**PG 18:1_14:0**

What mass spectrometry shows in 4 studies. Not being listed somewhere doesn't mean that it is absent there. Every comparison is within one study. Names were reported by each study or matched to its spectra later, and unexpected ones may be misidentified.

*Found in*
• left ventricle (Homo sapiens)  2 studies
• RCC4 cells (Homo sapiens)  1 study
• bone marrow-derived macrophages (Mus musculus)  1 study

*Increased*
• LPS plus IFNγ vs untreated, in bone marrow-derived macrophages from mice: 1.6-fold (n=4)